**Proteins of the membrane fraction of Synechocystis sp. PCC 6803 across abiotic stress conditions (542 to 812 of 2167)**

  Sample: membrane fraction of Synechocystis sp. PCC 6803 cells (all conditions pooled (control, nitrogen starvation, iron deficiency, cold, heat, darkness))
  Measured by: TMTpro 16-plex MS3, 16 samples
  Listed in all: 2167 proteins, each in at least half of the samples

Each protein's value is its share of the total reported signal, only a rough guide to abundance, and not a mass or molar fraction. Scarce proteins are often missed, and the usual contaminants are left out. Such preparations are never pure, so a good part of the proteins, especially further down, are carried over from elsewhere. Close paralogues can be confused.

| Id | Description | Amount (ppm) |
| --- | --- | --- |
| sll1625 | succinate dehydrogenase iron- sulphur protein subunit | 320 |
| slr0829 | unknown protein | 320 |
| rplQ | Large ribosomal subunit protein bL17 | 320 |
| slr1220 | Slr1220 protein | 320 |
| uvrA | UvrABC system protein A | 320 |
| sll0659 | Sll0659 protein | 310 |
| pyrH | Uridylate kinase | 310 |
| sll0033 | carotene isomerase | 310 |
| argZ | Bifunctional arginine dihydrolase/ornithine cyclodeaminase ArgZ | 310 |
| atpF2 | ATP synthase subunit b' | 310 |
| pyrR | Bifunctional protein PyrR | 310 |
| slr0076 | Iron-sulfur cluster assembly SufBD family protein slr0076 | 310 |
| sll1292 | two-component response regulator CheY subfamily | 310 |
| zwf | Glucose-6-phosphate 1-dehydrogenase | 310 |
| eno | Enolase | 310 |
| slr1753 | Slr1753 protein | 310 |
| slr0982 | probable polysaccharide ABC transporter ATP binding subunit | 300 |
| slr1618 | unknown protein | 300 |
| slr0384 | sulfoquinovosyldiacylglycerol biosynthesis protein SqdX | 300 |
| slr1363 | Slr1363 protein | 300 |
| slr1073 | unknown protein | 300 |
| sll1949 | unknown protein | 300 |
| slr1411 | Putative nickel insertion protein | 300 |
| sll1023 | succinyl-CoA synthetase beta chain | 300 |
| spkF | Serine/threonine-protein kinase F | 300 |
| slr2070 | Slr2070 protein | 300 |
| apcF | Allophycocyanin subunit beta-18 | 300 |
| slr1924 | D-alanyl-D-alanine carboxypeptidase, periplasmic protein | 300 |
| slr0435 | biotin carboxyl carrier protein of acetyl-CoA carboxylase | 300 |
| slr0333 | unknown protein | 300 |
| sll1265 | unknown protein | 290 |
| slr1177 | Slr1177 protein | 290 |
| sll1270 | periplasmic substrate-binding and integral membrane protein of the ABC-type Bgt permease for basic amino acids and glutamine BgtB | 290 |
| glyS | Glycine--tRNA ligase beta subunit | 290 |
| ssb | Single-stranded DNA-binding protein 1 | 290 |
| gltB | Ferredoxin-dependent glutamate synthase 1 | 290 |
| pepA | Probable cytosol aminopeptidase | 290 |
| sll1366 | putative SNF2 helicase | 290 |
| slr0898 | ferredoxin--nitrite reductase | 290 |
| rpsS | Small ribosomal subunit protein uS19 | 290 |
| slr0049 | Carboxyaminopropylagmatine dehydrogenase | 290 |
| rpsQ | Small ribosomal subunit protein uS17 | 290 |
| slr0743 | similar to N utilization substance protein | 290 |
| slr0260 | cob(I)alamin adenosyltransferase | 290 |
| purK | N5-carboxyaminoimidazole ribonucleotide synthase | 280 |
| sll1212 | GDP-mannose 4,6-dehydratase | 280 |
| atpC | ATP synthase epsilon chain | 280 |
| mrgA | Protein MrgA | 280 |
| sll1550 | probable porin | 280 |
| der | GTPase Der | 280 |
| sll0148 | Sll0148 protein | 280 |
| hemL | Glutamate-1-semialdehyde 2,1-aminomutase | 280 |
| sll0260 | UPF0053 protein sll0260 | 280 |
| slr1702 | Slr1702 protein | 280 |
| purM | Phosphoribosylformylglycinamidine cyclo-ligase | 280 |
| ssr0332 | Ssr0332 protein | 280 |
| sll0254 | probable phytoene dehydrogenase Rieske iron-sulfur component | 280 |
| ribD | Riboflavin biosynthesis protein RibD | 280 |
| slr0821 | Putative sulfur carrier protein slr0821 | 270 |
| sll1273 | unknown protein | 270 |
| metH | Methionine synthase | 270 |
| sll0813 | cytochrome c oxidase subunit II | 270 |
| thrS | Threonine--tRNA ligase | 270 |
| pheS | Phenylalanine--tRNA ligase alpha subunit | 270 |
| slr1338 | Slr1338 protein | 270 |
| slr1897 | periplasmic sugar-binding protein of ABC transporter | 270 |
| slr1299 | UDP-glucose dehydrogenase | 270 |
| sll1089 | periplasmic protein, function unknown | 270 |
| sll1456 | unknown protein | 270 |
| slr1247 | phosphate-binding periplasmic protein precursor (PBP) | 270 |
| dfrA | Putative dihydroflavonol 4-reductase | 270 |
| slr1658 | unknown protein | 270 |
| sll0038 | positive phototaxis protein, two-component response regulator PatA subfamily | 270 |
| acsF1 | Magnesium-protoporphyrin IX monomethyl ester [oxidative] cyclase 1 | 270 |
| slr1257 | unknown protein | 270 |
| gtr | Glucose transport protein | 260 |
| hemH | Ferrochelatase | 260 |
| ribBA | Riboflavin biosynthesis protein RibBA | 260 |
| sll1871 | two-component system sensory histidine kinase | 260 |
| slr1724 | Slr1724 protein | 260 |
| ureC | Urease subunit alpha | 260 |
| slr0765 | Slr0765 protein | 260 |
| sll1367 | Sll1367 protein | 260 |
| sll1071 | Sll1071 protein | 260 |
| hisA | 1-(5-phosphoribosyl)-5-[(5-phosphoribosylamino)methylideneamino] imidazole-4-carboxamide isomerase | 260 |
| panC/cmk | Bifunctional pantoate ligase/cytidylate kinase | 260 |
| hemF | Oxygen-dependent coproporphyrinogen-III oxidase | 260 |
| mfd | Transcription-repair-coupling factor | 260 |
| sll1390 | Sll1390 protein | 250 |
| sll0016 | probable membrane-bound lytic transglycosylase A | 250 |
| psbV | Photosystem II extrinsic protein V | 250 |
| serS | Serine--tRNA ligase | 250 |
| slr0869 | Slr0869 protein | 250 |
| sll1388 | Universal stress protein Sll1388 | 250 |
| sll1757 | Sll1757 protein | 250 |
| sll1495 | Sll1495 protein | 250 |
| sll1672 | two-component hybrid sensor and regulator | 250 |
| leuD | 3-isopropylmalate dehydratase small subunit | 250 |
| sll0418 | 2-methyl-6-phytyl-1,4-hydroquinone methyltransferase | 250 |
| slr2032 | hypothetical protein YCF23 | 250 |
| sll1371 | cAMP receptor protein, essential for motility | 250 |
| ppa | Inorganic pyrophosphatase | 250 |
| sll6017 | Sll6017 protein | 250 |
| slr0822 | cation-transporting P-type ATPase PacL | 250 |
| sll1004 | Sll1004 protein | 250 |
| accA | Acetyl-coenzyme A carboxylase carboxyl transferase subunit alpha | 250 |
| sll0374 | urea transport system ATP-binding protein | 250 |
| slr1414 | two-component sensor histidine kinase | 240 |
| slr0038 | Slr0038 protein | 240 |
| minC | Probable septum site-determining protein MinC | 240 |
| rpmI | Large ribosomal subunit protein bL35 | 240 |
| sll0755 | Putative peroxiredoxin sll0755 | 240 |
| slr1448 | fructokinase | 240 |
| sll0108 | Putative ammonium transporter sll0108 | 240 |
| slr1668 | periplasmic protein, function unknown (target gene of sycrp1) | 240 |
| sll0505 | hypothetical protein | 240 |
| slr1681 | unknown protein | 240 |
| proA1 | Gamma-glutamyl phosphate reductase 1 | 240 |
| slr1909 | two-component response regulator NarL subfamily | 240 |
| slr0626 | probable glycosyltransferase | 240 |
| kaiC3 | Circadian clock protein KaiC3 | 240 |
| sll0640 | Uncharacterized transporter sll0640 | 240 |
| sll1833 | penicillin-binding protein | 240 |
| sll1785 | periplasmic protein, function unknown | 240 |
| pfkA2 | ATP-dependent 6-phosphofructokinase 2 | 240 |
| slr0086 | similar to DnaK protein | 240 |
| sll0142 | probable cation efflux system protein | 240 |
| fabH | Beta-ketoacyl-[acyl-carrier-protein] synthase III | 240 |
| slr1661 | Slr1661 protein | 240 |
| glpD | Glycerol-3-phosphate dehydrogenase | 230 |
| phrA | Deoxyribodipyrimidine photo-lyase | 230 |
| thiO/thiG | Bifunctional protein ThiO/ThiG | 230 |
| sll1365 | unknown protein | 230 |
| slr1552 | unknown protein | 230 |
| sll1189 | glycolate oxidase subunit GlcE | 230 |
| slr0021 | Putative protease slr0021 | 230 |
| gpx2 | Hydroperoxy fatty acid reductase Gpx2 | 230 |
| slr1800 | Slr1800 protein | 230 |
| slr1983 | two-component hybrid sensor and regulator | 230 |
| phaA | Acetyl-CoA acetyltransferase | 230 |
| rpmF | Large ribosomal subunit protein bL32 | 230 |
| ssr1600 | similar to anti-sigma f factor antagonist | 230 |
| slr2005 | periplasmic protein, function unknown | 230 |
| slr0658 | unknown protein | 220 |
| sll1601 | Sll1601 protein | 220 |
| ggtA | Osmoprotective compounds uptake ATP-binding protein GgtA | 220 |
| slr0862 | probable sugar kinase | 220 |
| purF | Amidophosphoribosyltransferase | 220 |
| slr1735 | ATP-binding subunit of the ABC-type Bgt permease for basic amino acids and glutamine | 220 |
| slr0835 | MoxR protein homolog | 220 |
| spkE | Serine/threonine-protein kinase-like protein E | 220 |
| sll0207 | glucose-1-phosphate thymidylyltransferase | 220 |
| sll1290 | Uncharacterized ribonuclease sll1290 | 220 |
| slr0320 | Slr0320 protein | 220 |
| sll0914 | unknown protein | 220 |
| sll0497 | Sll0497 protein | 220 |
| lysS | Lysine--tRNA ligase | 220 |
| purT | Formate-dependent phosphoribosylglycinamide formyltransferase | 220 |
| slr1444 | Slr1444 protein | 220 |
| slr1324 | two-component hybrid sensor and regulator | 220 |
| sll1654 | Universal stress protein Sll1654 | 210 |
| slr1571 | unknown protein | 210 |
| slr1950 | copper-transporting P-type ATPase CtaA | 210 |
| cph2 | Phytochrome-like protein cph2 | 210 |
| sll1151 | unknown protein | 210 |
| slr1272 | probable porin | 210 |
| sll0895 | CysQ protein homolog | 210 |
| sll0182 | Uncharacterized ABC transporter ATP-binding protein sll0182 | 210 |
| katG | Catalase-peroxidase | 210 |
| spoT | Probable guanosine-3',5'-bis(diphosphate) 3'-pyrophosphohydrolase | 210 |
| slr1949 | Thylakoid membrane protein slr1949 | 210 |
| slr1998 | Slr1998 protein | 210 |
| sll0555 | Methionine aminopeptidase C | 210 |
| sll0209 | Long-chain acyl-[acyl-carrier-protein] reductase | 210 |
| sll1229 | two-component hybrid sensor and regulator | 210 |
| mutS2 | Endonuclease MutS2 | 210 |
| sll1283 | similar to stage II sporulation protein D | 210 |
| slr0453 | Probable phosphoketolase | 210 |
| sll1213 | GDP-fucose synthetase | 210 |
| slr1042 | two-component response regulator CheY subfamily | 210 |
| slr0688 | Slr0688 protein | 200 |
| accD | Acetyl-coenzyme A carboxylase carboxyl transferase subunit beta | 200 |
| slr1821 | Putative zinc metalloprotease slr1821 | 200 |
| slr0151 | unknown protein | 200 |
| sll0703 | unknown protein | 200 |
| slr0769 | Slr0769 protein | 200 |
| mutS | DNA mismatch repair protein MutS | 200 |
| ziaA | Zinc-transporting ATPase | 200 |
| sll1673 | two-component response regulator | 200 |
| ccmL | Carboxysome shell vertex protein CcmL | 200 |
| ccmN | Carboxysome assembly protein CcmN | 200 |
| sll1424 | Sll1424 protein | 200 |
| sll0166 | a fusion protein between uroporphyrinogen-III C-methyltransferase (CobA/CorA) and uroporphyrinogen-III synthase (HemD) | 200 |
| sll6093 | chromosome partitioning protein, ParA family | 200 |
| prfC | Peptide chain release factor 3 | 190 |
| psbE | Cytochrome b559 subunit alpha | 190 |
| slr1958 | unknown protein | 190 |
| slr0689 | Slr0689 protein | 190 |
| mutM | Formamidopyrimidine-DNA glycosylase | 190 |
| sll0175 | Putative ORF1 | 190 |
| sll1541 | Apocarotenoid-15,15'-oxygenase | 190 |
| slr0074 | Iron-sulfur cluster assembly SufBD family protein slr0074 | 190 |
| slr1816 | Slr1816 protein | 190 |
| slr2025 | Slr2025 protein | 190 |
| sll0759 | ABC transporter ATP-binding protein | 190 |
| slr1968 | unknown protein | 190 |
| slr1334 | phosphoglucomutase/phosphomannomutase | 190 |
| icfG | Protein IcfG | 190 |
| slr1243 | unknown protein | 190 |
| sll0639 | Sll0639 protein | 190 |
| cph1 | Phytochrome-like protein Cph1 | 190 |
| ssr2554 | Ssr2554 protein | 190 |
| sll1872 | transcriptional regulator | 190 |
| ssl0352 | Ssl0352 protein | 190 |
| raf1 | RuBisCO accumulation factor 1 | 190 |
| slr2013 | Slr2013 protein | 190 |
| slr1503 | Slr1503 protein | 190 |
| dnaN | Beta sliding clamp | 190 |
| slr0162 | a part of pilC, pilin biogenesis protein, required for twitching motility | 190 |
| slr0323 | putative alpha-mannosidase | 190 |
| slr1064 | probable glycosyltransferase | 190 |
| sll0553 | Sll0553 protein | 190 |
| sll6036 | chromosome partitioning protein, ParA family | 190 |
| slr0089 | gamma-tocopherol methyltransferase | 180 |
| sll1981 | acetolactate synthase | 180 |
| sll0034 | putative carboxypeptidase | 180 |
| sigA | RNA polymerase sigma factor SigA | 180 |
| ntcA | Global nitrogen regulator | 180 |
| mtnA | Methylthioribose-1-phosphate isomerase | 180 |
| slr1110 | Slr1110 protein | 180 |
| slr2098 | two-component hybrid sensor and regulator | 180 |
| gshB | Glutathione synthetase | 180 |
| slr1597 | chromosome partitioning ATPase, ParA family | 180 |
| slr0721 | malic enzyme | 170 |
| ligA | DNA ligase | 170 |
| slr1216 | Mg2+ transport protein | 170 |
| uvrB | UvrABC system protein B | 170 |
| slr2119 | unknown protein | 170 |
| spkC | Serine/threonine-protein kinase C | 170 |
| tal | Transaldolase | 170 |
| sll0023 | Sll0023 protein | 170 |
| slr1331 | periplasmic processing protease | 170 |
| sll0493 | Sll0493 protein | 170 |
| sasA | Adaptive-response sensory kinase SasA | 170 |
| slr0207 | gluconokinase | 170 |
| hhoB | Putative serine protease HhoB | 170 |
| slr1409 | WD repeat-containing protein slr1409 | 170 |
| era | GTPase Era | 170 |
| slr0454 | RND multidrug efflux transporter | 170 |
| slr2047 | PhoH-like protein | 170 |
| slr1087 | Slr1087 protein | 170 |
| ilvD | Dihydroxy-acid dehydratase | 170 |
| sll1687 | unknown protein | 170 |
| sll0208 | Aldehyde decarbonylase | 170 |
| slr1498 | putative hydrogenase expression/formation protein HypD | 170 |
| slr1855 | unknown protein | 170 |
| rpmC | Large ribosomal subunit protein uL29 | 170 |
| sll0656 | unknown protein | 170 |
| slr0914 | unknown protein | 170 |
| sll0833 | probable oligopeptides ABC transporter permease protein | 170 |
| slr1048 | hypothetical protein | 160 |
| slr5058 | Slr5058 protein | 160 |
| gdhA | NADP-specific glutamate dehydrogenase | 160 |
| sll0456 | Sll0456 protein | 160 |
| argS | Arginine--tRNA ligase | 160 |
| psbP | CyanoP | 160 |
| futA2 | Iron uptake protein A2 | 160 |
| nadB | L-aspartate oxidase | 160 |
| lepB2 | Probable signal peptidase I-2 | 160 |
| slr1084 | unknown protein | 160 |
| slr0971 | Slr0971 protein | 160 |